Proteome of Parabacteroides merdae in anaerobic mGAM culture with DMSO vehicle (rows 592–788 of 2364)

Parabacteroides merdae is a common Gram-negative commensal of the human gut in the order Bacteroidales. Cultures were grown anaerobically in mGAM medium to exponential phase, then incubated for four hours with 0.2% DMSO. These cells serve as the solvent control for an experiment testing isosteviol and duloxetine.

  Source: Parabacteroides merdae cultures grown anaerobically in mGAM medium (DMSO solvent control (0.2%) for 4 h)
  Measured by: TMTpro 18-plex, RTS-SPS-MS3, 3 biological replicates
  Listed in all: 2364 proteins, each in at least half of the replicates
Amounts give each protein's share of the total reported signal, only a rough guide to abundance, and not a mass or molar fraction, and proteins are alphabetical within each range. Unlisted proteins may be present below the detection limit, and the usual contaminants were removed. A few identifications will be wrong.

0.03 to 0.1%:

| Gene | Description |
| --- | --- |
| argH | Argininosuccinate lyase |
| aroA | 3-phosphoshikimate 1-carboxyvinyltransferase |
| asnA | Aspartate--ammonia ligase |
| bioB | Biotin synthase |
| coaBC | Coenzyme A biosynthesis bifunctional protein CoaBC |
| cysN | Sulfate adenylyltransferase subunit 1 |
| def | Peptide deformylase |
| der |  |
| dxr | 1-deoxy-D-xylulose 5-phosphate reductoisomerase |
| era |  |
| fabD | Malonyl CoA-acyl carrier protein transacylase |
| glnA | Glutamate--ammonia ligase, catalytic domain protein |
| glnS | Glutamine--tRNA ligase |
| glpK | Glycerol kinase |
| glsA | Glutaminase |
| glyS | Glycine--tRNA ligase |
| gnd | 6-phosphogluconate dehydrogenase, decarboxylating |
| grpE | Protein GrpE |
| hisG | ATP phosphoribosyltransferase |
| hisS | Histidine--tRNA ligase |
| icd | Isocitrate dehydrogenase |
| ilvC | Acetohydroxy-acid isomeroreductase |
| leuB | 3-isopropylmalate dehydrogenase |
| leuD | 3-isopropylmalate dehydratase |
| lpxD | UDP-3-O-acylglucosamine N-acyltransferase |
| LYS1 | Saccharopine dehydrogenase |
| metF | Methylenetetrahydrofolate reductase |
| metH | Methionine synthase |
| mgsA | Methylglyoxal synthase |
| miaB | tRNA-2-methylthio-N(6)-dimethylallyladenosine synthase |
| mreB | Cell shape-determining protein MreB |
| mtaD | 5-methylthioadenosine/S-adenosylhomocysteine deaminase |
| murA | UDP-N-acetylglucosamine 1-carboxyvinyltransferase |
| murF | UDP-N-acetylmuramoyl-tripeptide--D-alanyl-D-alanine ligase |
| mutS | DNA mismatch repair protein MutS |
| nadB | L-aspartate oxidase |
| nusB | Transcription antitermination factor NusB |
| paaK | Phenylacetate-coenzyme A ligase |
| PARMER_00032 | 6-bladed beta-propeller |
| PARMER_00069 | Putative dGTPase |
| PARMER_00105 | Glycerophosphodiester phosphodiesterase family protein |
| PARMER_00107 | Acyl-CoA thioester hydrolase, YbgC/YbaW family |
| PARMER_00116 | Succinate dehydrogenase/fumarate reductase iron-sulfur subunit |
| PARMER_00125 | Putative phage prohead protease, HK97 family |
| PARMER_00142 | Efflux transporter, RND family, MFP subunit |
| PARMER_00147 | Corrinoid adenosyltransferase |
| PARMER_00209 | SusD family protein |
| PARMER_00210 | TonB-linked outer membrane protein, SusC/RagA family |
| PARMER_00228 | Tetratricopeptide repeat protein |
| PARMER_00241 | Na/Pi-cotransporter II-like protein |
| PARMER_00254 | Putative phenylacetic acid degradation protein PaaD |
| PARMER_00262 | Sugar isomerase, KpsF/GutQ family |
| PARMER_00267 | DEAD/DEAH box helicase |
| PARMER_00310 | Outer membrane protein beta-barrel domain-containing protein |
| PARMER_00372 | peptidoglycan glycosyltransferase |
| PARMER_00470 | DEAD/DEAH box helicase |
| PARMER_00473 | Putative zinc ribbon domain protein |
| PARMER_00478 | Glycosyl hydrolase family 20, catalytic domain protein |
| PARMER_00503 | Tetratricopeptide repeat protein |
| PARMER_00505 | Carboxyl transferase domain protein |
| PARMER_00553 | Peptidase, S41 family |
| PARMER_00555 | DNA topoisomerase (ATP-hydrolyzing) |
| PARMER_00599 | Pectate lyase superfamily protein domain-containing protein |
| PARMER_00625 | Antioxidant, AhpC/TSA family |
| PARMER_00765 | 3-keto-disaccharide hydrolase domain-containing protein |
| PARMER_00770 | Starch synthase |
| PARMER_00853 | Single-stranded DNA-binding protein |
| PARMER_00876 | Putative inosine-5'-monophosphate dehydrogenase |
| PARMER_00886 | IgA Peptidase M64 |
| PARMER_00940 | Putative glycerol-3-phosphate cytidylyltransferase |
| PARMER_00941 | Oxidoreductase, short chain dehydrogenase/reductase family protein |
| PARMER_00963 | Peptidase family M3 |
| PARMER_00968 | DUF4270 domain-containing protein |
| PARMER_01001 | Indolepyruvate oxidoreductase subunit IorA |
| PARMER_01006 | Alpha-L-rhamnosidase N-terminal domain protein |
| PARMER_01036 | Antioxidant, AhpC/TSA family |
| PARMER_01053 | UDP-N-acetylglucosamine 2-epimerase |
| PARMER_01056 | Ornithine cyclodeaminase/mu-crystallin family protein |
| PARMER_01378 | O-acetylhomoserine aminocarboxypropyltransferase/cysteine synthase |
| PARMER_01396 | PQQ enzyme repeat protein |
| PARMER_01404 | Polyprenyl synthetase |
| PARMER_01467 | Oxidoreductase NAD-binding domain protein |
| PARMER_01488 | TonB-dependent receptor |
| PARMER_01647 | Peptidase, S9A/B/C family, catalytic domain protein |
| PARMER_01702 | Pseudouridine synthase |
| PARMER_01755 | Hemagglutinin |
| PARMER_01758 | Tex-like protein N-terminal domain protein |
| PARMER_01766 | Resolvase, N-terminal domain protein |
| PARMER_01804 | Carboxypeptidase-like regulatory domain-containing protein |
| PARMER_01834 | AMP-binding enzyme |
| PARMER_01867 | DUF4295 domain-containing protein |
| PARMER_01875 | Dihydrolipoamide acetyltransferase component of pyruvate dehydrogenase complex |
| PARMER_01877 | Transketolase, C-terminal domain protein |
| PARMER_01889 | DNA-binding protein |
| PARMER_01891 | Tetratricopeptide repeat protein |
| PARMER_01906 | TonB-dependent receptor |
| PARMER_01937 | Chain length determinant protein |
| PARMER_01980 | VOC domain-containing protein |
| PARMER_01989 | Glycosyl hydrolase, family 43 |
| PARMER_01990 | L-serine dehydratase |
| PARMER_02004 | RND transporter, HAE1 family |
| PARMER_02088 | Uncharacterized protein |
| PARMER_02119 | site-specific DNA-methyltransferase (adenine-specific) |
| PARMER_02135 | Class II glutamine amidotransferase |
| PARMER_02178 | LysR substrate binding domain protein |
| PARMER_02191 | Tat pathway signal sequence domain protein |
| PARMER_02208 | DUF3858 domain-containing protein |
| PARMER_02226 | EF-hand domain-containing protein |
| PARMER_02236 | Putative alpha-1,2-mannosidase |
| PARMER_02237 | Outer membrane efflux protein |
| PARMER_02273 | Oxidoreductase, aldo/keto reductase family protein |
| PARMER_02326 | Inosine-uridine preferring nucleoside hydrolase |
| PARMER_02339 | Tetratricopeptide repeat protein |
| PARMER_02393 | Hydrolase, carbon-nitrogen family |
| PARMER_02418 | ThuA-like domain-containing protein |
| PARMER_02491 | Peptidase, M28 family |
| PARMER_02511 | ACT domain protein |
| PARMER_02513 | RNA polymerase Rpb6 |
| PARMER_02517 | LysM domain protein |
| PARMER_02577 | DUF6565 domain-containing protein |
| PARMER_02592 | AMP-binding enzyme |
| PARMER_02707 | Peptidyl-prolyl cis-trans isomerase |
| PARMER_02742 | Pyridoxamine 5'-phosphate oxidase family protein |
| PARMER_02746 | THUMP domain protein |
| PARMER_02770 | DNA topoisomerase (ATP-hydrolyzing) |
| PARMER_02856 | Putative carbohydrate metabolism domain-containing protein |
| PARMER_02861 | Putative carbohydrate metabolism domain-containing protein |
| PARMER_02864 | Repeat protein |
| PARMER_02880 | Glycosyltransferase, group 1 family protein |
| PARMER_02891 | Amidophosphoribosyltransferase |
| PARMER_02901 | Putative homoserine kinase |
| PARMER_02910 | peptidylprolyl isomerase |
| PARMER_02934 | Lipocalin-like domain-containing protein |
| PARMER_02948 | Smr domain-containing protein |
| PARMER_02984 | Biotin-requiring enzyme |
| PARMER_02988 | TonB-dependent receptor |
| PARMER_02999 | Sporulation and cell division repeat protein |
| PARMER_03012 | SusD family protein |
| PARMER_03021 | Glycosyl hydrolase family 3 C-terminal domain protein |
| PARMER_03080 | SusD family protein |
| PARMER_03220 | SusD family protein |
| PARMER_03257 | DUF6383 domain-containing protein |
| PARMER_03311 | DUF3127 domain-containing protein |
| PARMER_03316 | CobQ/CobB/MinD/ParA nucleotide binding domain protein |
| PARMER_03483 | Tat pathway signal sequence domain protein |
| PARMER_03497 | Tat pathway signal sequence domain protein |
| PARMER_03499 | Outer membrane protein beta-barrel domain-containing protein |
| PARMER_03501 | Arylsulfatase |
| PARMER_03533 | Uncharacterized protein |
| PARMER_03535 | Beta-galactosidase |
| PARMER_03536 | Oxidoreductase, NAD-binding domain protein |
| PARMER_03546 | Transcriptional regulator, Spx/MgsR family |
| PARMER_03555 | Aminotransferase, class I/II |
| PARMER_03579 | Glycerophosphoryl diester phosphodiesterase membrane domain-containing protein |
| PARMER_03585 | 3-keto-disaccharide hydrolase domain-containing protein |
| PARMER_03598 | DUF1735 domain-containing protein |
| PARMER_03633 | 3-keto-disaccharide hydrolase domain-containing protein |
| PARMER_03668 | Putative ACR, COG1399 |
| PARMER_03681 | Glycosyl hydrolase family 95 N-terminal domain-containing protein |
| PARMER_03712 | ABC transporter, ATP-binding protein |
| PARMER_03823 | RelA/SpoT family protein |
| PARMER_03860 | Putative alpha-1,2-mannosidase |
| PARMER_03889 | PUR-alpha/beta/gamma DNA/RNA-binding protein |
| PARMER_04017 | Oxidoreductase, FAD/FMN-binding protein |
| PARMER_04048 | ABC transporter, ATP-binding protein |
| PARMER_04086 | ATPase, AAA family |
| PARMER_04090 | SusD family protein |
| PARMER_04143 | DUF1680 family protein |
| PARMER_04152 | Metallo-beta-lactamase domain protein |
| PARMER_04196 | Putative RNA polymerase-binding protein DksA |
| PARMER_04220 | TonB-dependent receptor |
| PARMER_04256 | Putative choline-sulfatase |
| PARMER_04387 | Uncharacterized protein |
| PARMER_04401 | LytTr DNA-binding domain protein |
| proC | Pyrroline-5-carboxylate reductase |
| purL | Phosphoribosylformylglycinamidine synthase |
| purT | Formate-dependent phosphoribosylglycinamide formyltransferase |
| pyrD | Dihydroorotate dehydrogenase |
| pyrH | Uridylate kinase |
| pyrK | Dihydroorotate dehydrogenase B (NAD(+)), electron transfer subunit |
| raiA | Ribosomal subunit interface protein |
| rfbC | dTDP-4-dehydrorhamnose 3,5-epimerase |
| rnr | Ribonuclease R |
| rplW | 50S ribosomal protein L23 |
| rpmB | 50S ribosomal protein L28 |
| rpoN | RNA polymerase sigma-54 factor |
| rpsL | 30S ribosomal protein S12 |
| rpsN | 30S ribosomal protein S14 |
| rpsT | 30S ribosomal protein S20 |
| ruvA | Holliday junction branch migration complex subunit RuvA |
| sdhA | Succinate dehydrogenase flavoprotein subunit |
| sufB | FeS assembly protein SufB |
| sufS | cysteine desulfurase |
| thiC | Phosphomethylpyrimidine synthase |
| trxA | Thioredoxin |
| uppS | Isoprenyl transferase |
| uxuA | Mannonate dehydratase |